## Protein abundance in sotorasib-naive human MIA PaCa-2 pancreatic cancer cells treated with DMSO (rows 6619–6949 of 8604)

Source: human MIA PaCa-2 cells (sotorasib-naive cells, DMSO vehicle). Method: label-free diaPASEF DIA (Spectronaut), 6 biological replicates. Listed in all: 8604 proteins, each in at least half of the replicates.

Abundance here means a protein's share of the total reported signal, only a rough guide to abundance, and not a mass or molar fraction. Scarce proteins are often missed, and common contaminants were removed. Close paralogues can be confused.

| Symbol | Protein name | Amount (ppm) |
| --- | --- | --- |
| ATF7 | Cyclic AMP-dependent transcription factor ATF-7 | 5.2 |
| SPTBN2 | Spectrin beta chain, non-erythrocytic 2 | 5.2 |
| LARP6 | La-related protein 6 | 5.2 |
| NOTCH2 | Neurogenic locus notch homolog protein 2 | 5.2 |
| A1CF | APOBEC1 complementation factor | 5.2 |
| MTRF1L | Peptide chain release factor 1-like, mitochondrial | 5.2 |
| CRBN | Protein cereblon | 5.2 |
| ATP9B | Probable phospholipid-transporting ATPase IIB | 5.2 |
| CDAN1 | Codanin-1 | 5.2 |
| LRP5 | Low-density lipoprotein receptor-related protein 5 | 5.2 |
| FOXJ2 | Forkhead box protein J2 | 5.2 |
| TNS4 | Tensin-4 | 5.2 |
| CTSL | Procathepsin L | 5.2 |
| STX3 | Syntaxin-3 | 5.2 |
| MAP2 | Microtubule-associated protein 2 | 5.2 |
| RAB2B | Ras-related protein Rab-2B | 5.2 |
| ASB9 | Ankyrin repeat and SOCS box protein 9 | 5.2 |
| PNMA1 | Paraneoplastic antigen Ma1 | 5.2 |
| SFXN5 | Sideroflexin-5 | 5.2 |
| ATP1A3 | Sodium/potassium-transporting ATPase subunit alpha-3 | 5.2 |
| CDC42EP3 | Cdc42 effector protein 3 | 5.2 |
| USH1C | Harmonin | 5.2 |
| GIPC2 | PDZ domain-containing protein GIPC2 | 5.2 |
| ATF1 | Cyclic AMP-dependent transcription factor ATF-1 | 5.2 |
| AIG1 | Androgen-induced gene 1 protein | 5.2 |
| SPHK2 | Sphingosine kinase 2 | 5.2 |
| METTL21A | Protein N-lysine methyltransferase METTL21A | 5.2 |
| GPCPD1 | Glycerophosphocholine phosphodiesterase GPCPD1 | 5.1 |
| TRMT13 | tRNA:m(4)X modification enzyme TRM13 homolog | 5.1 |
| PRMT9 | Protein arginine N-methyltransferase 9 | 5.1 |
| CYLD | Ubiquitin carboxyl-terminal hydrolase CYLD | 5.1 |
| B4GALT3 | Beta-1,4-galactosyltransferase 3 | 5.1 |
| TARS3 | Threonine--tRNA ligase 2, cytoplasmic | 5.1 |
| PRSS8 | Prostasin | 5.1 |
| CDC7 | Cell division cycle 7-related protein kinase | 5.1 |
| SMIM12 | Small integral membrane protein 12 | 5.1 |
| STRA6 | Receptor for retinol uptake STRA6 | 5.1 |
| MGLL | Monoglyceride lipase | 5.1 |
| FKBP14 | Peptidyl-prolyl cis-trans isomerase FKBP14 | 5.1 |
| GALNT5 | Polypeptide N-acetylgalactosaminyltransferase 5 | 5.1 |
| RUBCN | Run domain Beclin-1-interacting and cysteine-rich domain-containing protein | 5.1 |
| DGKA | Diacylglycerol kinase alpha | 5.1 |
| VEZF1 | Vascular endothelial zinc finger 1 | 5.1 |
| ICE2 | Little elongation complex subunit 2 | 5.1 |
| PRKRIP1 | PRKR-interacting protein 1 | 5.1 |
| ANPEP | Aminopeptidase N | 5.1 |
| KLHL42 | Kelch-like protein 42 | 5.1 |
| USP54 | Ubiquitin carboxyl-terminal hydrolase 54 | 5.1 |
| CLK4 | Dual specificity protein kinase CLK4 | 5.1 |
| PDZK1 | Na(+)/H(+) exchange regulatory cofactor NHE-RF3 | 5.1 |
| PTPRK | Receptor-type tyrosine-protein phosphatase kappa | 5.1 |
| USP1 | Ubiquitin carboxyl-terminal hydrolase 1 | 5.1 |
| RLIM | E3 ubiquitin-protein ligase RLIM | 5.1 |
| LSM11 | U7 snRNA-associated Sm-like protein LSm11 | 5.1 |
| CDR2L | Cerebellar degeneration-related protein 2-like | 5.1 |
| PAN3 | PAN2-PAN3 deadenylation complex subunit PAN3 | 5.1 |
| ARV1 | Protein ARV1 | 5.1 |
| UBN1 | Ubinuclein-1 | 5.1 |
| DIRAS1 | GTP-binding protein Di-Ras1 | 5 |
| TNXB | Tenascin-X | 5 |
| C16orf87 | UPF0547 protein C16orf87 | 5 |
| KBTBD11 | Kelch repeat and BTB domain-containing protein 11 | 5 |
| TPST1 | Protein-tyrosine sulfotransferase 1 | 5 |
| PLTP | Phospholipid transfer protein | 5 |
| ZMAT2 | Zinc finger matrin-type protein 2 | 5 |
| GRAMD1A | Protein Aster-A | 5 |
| ATF6B | Cyclic AMP-dependent transcription factor ATF-6 beta | 5 |
| WDR25 | WD repeat-containing protein 25 | 5 |
| SHARPIN | Sharpin | 5 |
| SLC29A3 | Equilibrative nucleoside transporter 3 | 5 |
| ERVK3-1 | Endogenous retrovirus group K3 member 1 | 5 |
| TAPT1 | Transmembrane anterior posterior transformation protein 1 homolog | 5 |
| IFT81 | Intraflagellar transport protein 81 homolog | 5 |
| ZNF572 | Zinc finger protein 572 | 5 |
| SELENON | Selenoprotein N | 5 |
| EPHX4 | Epoxide hydrolase 4 | 5 |
| PLPP6 | Polyisoprenoid diphosphate/phosphate phosphohydrolase PLPP6 | 5 |
| AKAP11 | A-kinase anchor protein 11 | 5 |
| PMF1 | Polyamine-modulated factor 1 | 5 |
| BTD | Biotinidase | 5 |
| LAMA5 | Laminin subunit alpha-5 | 5 |
| NGEF | Ephexin-1 | 5 |
| HYCC1 | Hyccin | 5 |
| C6orf47 | Uncharacterized protein C6orf47 | 5 |
| CDC25C | M-phase inducer phosphatase 3 | 5 |
| PXMP4 | Peroxisomal membrane protein 4 | 5 |
| ME3 | NADP-dependent malic enzyme, mitochondrial | 5 |
| EME1 | Structure-specific endonuclease subunit EME1 | 5 |
| TMEM248 | Transmembrane protein 248 | 5 |
| MBIP | MAP3K12-binding inhibitory protein 1 | 5 |
| PIGO | GPI ethanolamine phosphate transferase 3, catalytic subunit | 5 |
| GLRX | Glutaredoxin-1 | 5 |
| SLC35D1 | Nucleotide sugar transporter SLC35D1 | 5 |
| BMPR1A | Bone morphogenetic protein receptor type-1A | 5 |
| MCEE | Methylmalonyl-CoA epimerase, mitochondrial | 5 |
| ANAPC11 | Anaphase-promoting complex subunit 11 | 5 |
| IRS1 | Insulin receptor substrate 1 | 5 |
| HLA-F | HLA class I histocompatibility antigen, alpha chain F | 5 |
| ABCA13 | ATP-binding cassette sub-family A member 13 | 4.9 |
| SUV39H2 | Histone-lysine N-methyltransferase SUV39H2 | 4.9 |
| FOXP4 | Forkhead box protein P4 | 4.9 |
| TCEAL1 | Transcription elongation factor A protein-like 1 | 4.9 |
| PLEKHO2 | Pleckstrin homology domain-containing family O member 2 | 4.9 |
| PTPN14 | Tyrosine-protein phosphatase non-receptor type 14 | 4.9 |
| HTD2 | Hydroxyacyl-thioester dehydratase type 2, mitochondrial | 4.9 |
| ETV6 | Transcription factor ETV6 | 4.9 |
| HEPH | Hephaestin | 4.9 |
| EXTL3 | Exostosin-like 3 | 4.9 |
| NSUN3 | tRNA (cytosine(34)-C(5))-methyltransferase, mitochondrial | 4.9 |
| PUS3 | tRNA pseudouridine(38/39) synthase | 4.9 |
| MACO1 | Macoilin | 4.9 |
| IQSEC1 | IQ motif and SEC7 domain-containing protein 1 | 4.9 |
| FARP1 | FERM, ARHGEF and pleckstrin domain-containing protein 1 | 4.9 |
| RHBDD1 | Rhomboid-related protein 4 | 4.9 |
| CRIP2 | Cysteine-rich protein 2 | 4.9 |
| ACYP2 | Acylphosphatase-2 | 4.9 |
| TGFB1 | Transforming growth factor beta-1 proprotein | 4.9 |
| MST1R | Macrophage-stimulating protein receptor | 4.9 |
| HMGXB4 | HMG domain-containing protein 4 | 4.9 |
| BLOC1S5 | Biogenesis of lysosome-related organelles complex 1 subunit 5 | 4.9 |
| ZNF511 | Zinc finger protein 511 | 4.9 |
| VPS41 | Vacuolar protein sorting-associated protein 41 homolog | 4.9 |
| JUND | Transcription factor JunD | 4.9 |
| FCGRT | IgG receptor FcRn large subunit p51 | 4.9 |
| KIAA1671 | Uncharacterized protein KIAA1671 | 4.9 |
| PKNOX1 | Homeobox protein PKNOX1 | 4.9 |
| GPRIN1 | G protein-regulated inducer of neurite outgrowth 1 | 4.9 |
| NEXN | Nexilin | 4.9 |
| MARCHF6 | E3 ubiquitin-protein ligase MARCHF6 | 4.9 |
| PPIP5K1 | Inositol hexakisphosphate and diphosphoinositol-pentakisphosphate kinase 1 | 4.9 |
| INPP5A | Inositol polyphosphate-5-phosphatase A | 4.9 |
| MAPRE2 | Microtubule-associated protein RP/EB family member 2 | 4.9 |
| MED29 | Mediator of RNA polymerase II transcription subunit 29 | 4.9 |
| IFNGR1 | Interferon gamma receptor 1 | 4.9 |
| MLX | Max-like protein X | 4.9 |
| WEE1 | Wee1-like protein kinase | 4.8 |
| DCUN1D4 | DCN1-like protein 4 | 4.8 |
| NCKIPSD | NCK-interacting protein with SH3 domain | 4.8 |
| ZBTB33 | Transcriptional regulator Kaiso | 4.8 |
| TCF12 | Transcription factor 12 | 4.8 |
| TBR1 | T-box brain protein 1 | 4.8 |
| KATNIP | Katanin-interacting protein | 4.8 |
| DCAF10 | DDB1- and CUL4-associated factor 10 | 4.8 |
| DDX60 | Probable ATP-dependent RNA helicase DDX60 | 4.8 |
| PHF12 | PHD finger protein 12 | 4.8 |
| SIK3 | Serine/threonine-protein kinase SIK3 | 4.8 |
| TENT4A | Terminal nucleotidyltransferase 4A | 4.8 |
| FBXO9 | F-box only protein 9 | 4.8 |
| FOXJ3 | Forkhead box protein J3 | 4.8 |
| PPP1R37 | Protein phosphatase 1 regulatory subunit 37 | 4.8 |
| NUDT4B/NUDT4 | Diphosphoinositol polyphosphate phosphohydrolase NUDT4B | 4.8 |
| ING1 | Inhibitor of growth protein 1 | 4.8 |
| YAE1 | Protein YAE1 homolog | 4.8 |
| TLK1 | Serine/threonine-protein kinase tousled-like 1 | 4.8 |
| VSNL1 | Visinin-like protein 1 | 4.8 |
| CASTOR2 | Cytosolic arginine sensor for mTORC1 subunit 2 | 4.8 |
| LARP1B | La ribonucleoprotein 1B | 4.8 |
| CDCA3 | Cell division cycle-associated protein 3 | 4.8 |
| CASTOR1 | Cytosolic arginine sensor for mTORC1 subunit 1 | 4.8 |
| SLC66A2 | Solute carrier family 66 member 2 | 4.8 |
| CAPRIN2 | Caprin-2 | 4.8 |
| ACOX2 | Peroxisomal acyl-coenzyme A oxidase 2 | 4.8 |
| TMEM45B | Transmembrane protein 45B | 4.8 |
| CENPP | Centromere protein P | 4.8 |
| CPAP | Centrosomal P4.1-associated protein | 4.8 |
| OXLD1 | Oxidoreductase-like domain-containing protein 1 | 4.8 |
| A0A1W2PQ13 | Major facilitator superfamily domain containing 14A | 4.8 |
| COMMD3 | COMM domain-containing protein 3 | 4.8 |
| MAPKAPK3 | MAP kinase-activated protein kinase 3 | 4.8 |
| PTPRG | Receptor-type tyrosine-protein phosphatase gamma | 4.8 |
| IFT140 | Intraflagellar transport protein 140 homolog | 4.8 |
| GLB1L2 | Beta-galactosidase-1-like protein 2 | 4.8 |
| ATP2A3 | Sarcoplasmic/endoplasmic reticulum calcium ATPase 3 | 4.8 |
| CLU | Clusterin | 4.8 |
| WDTC1 | WD and tetratricopeptide repeats protein 1 | 4.8 |
| S100A2 | Protein S100-A2 | 4.8 |
| NBR1 | Next to BRCA1 gene 1 protein | 4.7 |
| MAP3K6 | Mitogen-activated protein kinase kinase kinase 6 | 4.7 |
| INPP5B | Type II inositol 1,4,5-trisphosphate 5-phosphatase | 4.7 |
| AP5B1 | AP-5 complex subunit beta-1 | 4.7 |
| CLSPN | Claspin | 4.7 |
| BCL9L | B-cell CLL/lymphoma 9-like protein | 4.7 |
| RERE | Arginine-glutamic acid dipeptide repeats protein | 4.7 |
| MAP7 | Ensconsin | 4.7 |
| INSR | Insulin receptor | 4.7 |
| CTDSPL | CTD small phosphatase-like protein | 4.7 |
| EMC9 | ER membrane protein complex subunit 9 | 4.7 |
| PRKD3 | Serine/threonine-protein kinase D3 | 4.7 |
| ZBTB1 | Zinc finger and BTB domain-containing protein 1 | 4.7 |
| SIGIRR | Single Ig IL-1-related receptor | 4.7 |
| WDR54 | WD repeat-containing protein 54 | 4.7 |
| ZCCHC4 | rRNA N(6)-adenosine-methyltransferase ZCCHC4 | 4.7 |
| ACE | Angiotensin-converting enzyme | 4.7 |
| KDM6A | Lysine-specific demethylase 6A | 4.7 |
| HOXB8 | Homeobox protein Hox-B8 | 4.7 |
| SMTN | Smoothelin | 4.7 |
| POLR3H | DNA-directed RNA polymerase III subunit RPC8 | 4.7 |
| IL13RA1 | Interleukin-13 receptor subunit alpha-1 | 4.7 |
| FAM76A | Protein FAM76A | 4.7 |
| CHTF8 | Chromosome transmission fidelity protein 8 homolog | 4.7 |
| EPB41L4B | Band 4.1-like protein 4B | 4.7 |
| PPM1H | Protein phosphatase 1H | 4.7 |
| SLC6A9 | Sodium- and chloride-dependent glycine transporter 1 | 4.7 |
| NFIA | Nuclear factor 1 | 4.7 |
| MRC2 | C-type mannose receptor 2 | 4.7 |
| ST3GAL4 | CMP-N-acetylneuraminate-beta-galactosamide-alpha-2,3-sialyltransferase 4 | 4.7 |
| PALM | Paralemmin-1 | 4.7 |
| MBOAT2 | Membrane-bound glycerophospholipid O-acyltransferase 2 | 4.6 |
| SLC39A11 | Zinc transporter ZIP11 | 4.6 |
| GMNN | Geminin | 4.6 |
| WDR47 | WD repeat-containing protein 47 | 4.6 |
| NFX1 | Transcriptional repressor NF-X1 | 4.6 |
| PRAG1 | Inactive tyrosine-protein kinase PRAG1 | 4.6 |
| MID1 | RING-type E3 ubiquitin transferase | 4.6 |
| MITD1 | MIT domain-containing protein 1 | 4.6 |
| TIPIN | TIMELESS-interacting protein | 4.6 |
| ZNF746 | Zinc finger protein 746 | 4.6 |
| CASP10 | Caspase-10 | 4.6 |
| RNF220 | E3 ubiquitin-protein ligase RNF220 | 4.6 |
| AXIN1 | Axin-1 | 4.6 |
| SAT2 | Thialysine N-epsilon-acetyltransferase | 4.6 |
| ZBTB38 | Zinc finger and BTB domain-containing protein 38 | 4.6 |
| MAN2A2 | Alpha-mannosidase 2x | 4.6 |
| HMG20B | SWI/SNF-related matrix-associated actin-dependent regulator of chromatin subfamily E member 1-related | 4.6 |
| ALDH3B1 | Aldehyde dehydrogenase family 3 member B1 | 4.6 |
| SSBP3 | Single-stranded DNA-binding protein 3 | 4.6 |
| C3orf38 | Uncharacterized protein C3orf38 | 4.6 |
| HAUS2 | HAUS augmin-like complex subunit 2 | 4.6 |
| NAV1 | Neuron navigator 1 | 4.6 |
| TBC1D7 | TBC1 domain family member 7 | 4.6 |
| ARL13B | ADP-ribosylation factor-like protein 13B | 4.6 |
| HMGN3 | High mobility group nucleosome-binding domain-containing protein 3 | 4.6 |
| TRAF7 | E3 ubiquitin-protein ligase TRAF7 | 4.6 |
| MED31 | Mediator of RNA polymerase II transcription subunit 31 | 4.6 |
| DSN1 | Kinetochore-associated protein DSN1 homolog | 4.6 |
| TIMM10B | Mitochondrial import inner membrane translocase subunit Tim10 B | 4.6 |
| TSKU | Tsukushi | 4.6 |
| MFSD1 | Lysosomal dipeptide transporter MFSD1 | 4.6 |
| PDP2 | [Pyruvate dehydrogenase [acetyl-transferring]]-phosphatase 2, mitochondrial | 4.6 |
| NME4 | Nucleoside diphosphate kinase, mitochondrial | 4.6 |
| NFIB | Nuclear factor 1 B-type | 4.6 |
| HERPUD1 | Homocysteine-responsive endoplasmic reticulum-resident ubiquitin-like domain member 1 protein | 4.6 |
| WDR37 | WD repeat-containing protein 37 | 4.6 |
| POLR2M | DNA-directed RNA polymerase II subunit GRINL1A | 4.6 |
| LIMK1 | LIM domain kinase 1 | 4.6 |
| TMEM238 | Transmembrane protein 238 | 4.5 |
| PLK2 | Serine/threonine-protein kinase PLK2 | 4.5 |
| KANK1 | KN motif and ankyrin repeat domains 1 | 4.5 |
| PRODH | Proline dehydrogenase 1, mitochondrial | 4.5 |
| SOWAHC | Ankyrin repeat domain-containing protein SOWAHC | 4.5 |
| TMEM50A | Transmembrane protein 50A | 4.5 |
| DERPC | Decreased expression in renal and prostate cancer protein | 4.5 |
| ZKSCAN1 | Zinc finger protein with KRAB and SCAN domains 1 | 4.5 |
| POMGNT2 | Protein O-linked-mannose beta-1,4-N-acetylglucosaminyltransferase 2 | 4.5 |
| GPBP1L1 | Vasculin-like protein 1 | 4.5 |
| RNF121 | E3 ubiquitin ligase RNF121 | 4.5 |
| RAD9A | Cell cycle checkpoint control protein RAD9A | 4.5 |
| NAA38 | N-alpha-acetyltransferase 38, NatC auxiliary subunit | 4.5 |
| NECTIN1 | Nectin-1 | 4.5 |
| AJUBA | LIM domain-containing protein ajuba | 4.5 |
| ADAT1 | tRNA-specific adenosine deaminase 1 | 4.5 |
| NUDT6 | Nucleoside diphosphate-linked moiety X motif 6 | 4.5 |
| PDE8B | High affinity cAMP-specific and IBMX-insensitive 3',5'-cyclic phosphodiesterase 8B | 4.5 |
| MTG2 | Mitochondrial ribosome-associated GTPase 2 | 4.5 |
| ZNF668 | Zinc finger protein 668 | 4.5 |
| RFX5 | DNA-binding protein RFX5 | 4.5 |
| BRF1 | Transcription factor IIIB 90 kDa subunit | 4.5 |
| GLCE | D-glucuronyl C5-epimerase | 4.5 |
| NDUFAF6 | NADH dehydrogenase (ubiquinone) complex I, assembly factor 6 | 4.5 |
| RTL8C | Retrotransposon Gag-like protein 8C | 4.5 |
| SH3BP1 | SH3 domain-binding protein 1 | 4.5 |
| EPM2A | Laforin | 4.5 |
| TMEM50B | Transmembrane protein 50B | 4.5 |
| TIMP2 | Metalloproteinase inhibitor 2 | 4.5 |
| CNST | Consortin | 4.5 |
| TTC17 | Tetratricopeptide repeat domain 17 | 4.5 |
| SLC18B1 | MFS-type transporter SLC18B1 | 4.5 |
| PYROXD1 | Pyridine nucleotide-disulfide oxidoreductase domain-containing protein 1 | 4.5 |
| PCNX3 | Pecanex-like protein 3 | 4.5 |
| SLC35C1 | GDP-fucose transporter 1 | 4.5 |
| ENTPD2 | Ectonucleoside triphosphate diphosphohydrolase 2 | 4.5 |
| GPX2 | Glutathione peroxidase 2 | 4.5 |
| PLXND1 | Plexin-D1 | 4.4 |
| ABCA3 | Phospholipid-transporting ATPase ABCA3 | 4.4 |
| SNTB1 | Beta-1-syntrophin | 4.4 |
| LMBRD2 | G-protein coupled receptor-associated protein LMBRD2 | 4.4 |
| ZNF771 | Zinc finger protein 771 | 4.4 |
| CAMSAP2 | Calmodulin-regulated spectrin-associated protein 2 | 4.4 |
| NEO1 | Neogenin | 4.4 |
| MTFR2 | Mitochondrial fission regulator 2 | 4.4 |
| MALRD1 | MAM and LDL-receptor class A domain-containing protein 1 | 4.4 |
| C2CD3 | C2 domain-containing protein 3 | 4.4 |
| ADAT3 | Probable inactive tRNA-specific adenosine deaminase-like protein 3 | 4.4 |
| MARVELD3 | MARVEL domain-containing protein 3 | 4.4 |
| USP25 | Ubiquitin carboxyl-terminal hydrolase 25 | 4.4 |
| FBLIM1 | Filamin-binding LIM protein 1 | 4.4 |
| PPP1R16A | Protein phosphatase 1 regulatory subunit 16A | 4.4 |
| SLC38A9 | Neutral amino acid transporter 9 | 4.4 |
| POMT1 | Protein O-mannosyl-transferase 1 | 4.4 |
| PPP2R5B | Serine/threonine-protein phosphatase 2A 56 kDa regulatory subunit beta isoform | 4.4 |
| KCTD14 | BTB/POZ domain-containing protein KCTD14 | 4.4 |
| MIF4GD | MIF4G domain-containing protein | 4.4 |
| DDX59 | Probable ATP-dependent RNA helicase DDX59 | 4.4 |
| ASAH1 | Acid ceramidase | 4.4 |
| CALML4 | Calmodulin-like protein 4 | 4.4 |
| AKAP13 | A-kinase anchor protein 13 | 4.4 |
| IFIH1 | Interferon-induced helicase C domain-containing protein 1 | 4.4 |
| SLC47A1 | Multidrug and toxin extrusion protein 1 | 4.4 |
| MECOM | Histone-lysine N-methyltransferase MECOM | 4.4 |
| CDKN2C | Cyclin-dependent kinase 4 inhibitor C | 4.4 |
| HYCC2 | Hyccin 2 | 4.4 |
| PWWP2A | PWWP domain-containing protein 2A | 4.4 |
| GFPT2 | Glutamine--fructose-6-phosphate aminotransferase [isomerizing] 2 | 4.4 |
| NOSTRIN | Nostrin | 4.4 |
| HSPG2 | Basement membrane-specific heparan sulfate proteoglycan core protein | 4.4 |
| WWC2 | Protein WWC2 | 4.4 |
| OTUD5 | OTU domain-containing protein 5 | 4.4 |
| B3GNT8 | UDP-GlcNAc:betaGal beta-1,3-N-acetylglucosaminyltransferase 8 | 4.4 |
| JAKMIP3 | Janus kinase and microtubule-interacting protein 3 | 4.4 |
| TGFBR2 | TGF-beta receptor type-2 | 4.4 |
| DNMT3A | DNA (cytosine-5)-methyltransferase 3A | 4.4 |
| FBXO6 | F-box only protein 6 | 4.4 |
| CHST13 | Carbohydrate sulfotransferase 13 | 4.4 |
| ABCD1 | ATP-binding cassette sub-family D member 1 | 4.4 |
| CCPG1 | Cell cycle progression protein 1 | 4.4 |
| CLASRP | CLK4-associating serine/arginine rich protein | 4.4 |
| SP110 | Sp110 nuclear body protein | 4.4 |
| TMEM128 | Transmembrane protein 128 | 4.4 |
| BAG4 | BAG family molecular chaperone regulator 4 | 4.4 |
| SNRNP48 | U11/U12 small nuclear ribonucleoprotein 48 kDa protein | 4.4 |
| NEK8 | Serine/threonine-protein kinase Nek8 | 4.3 |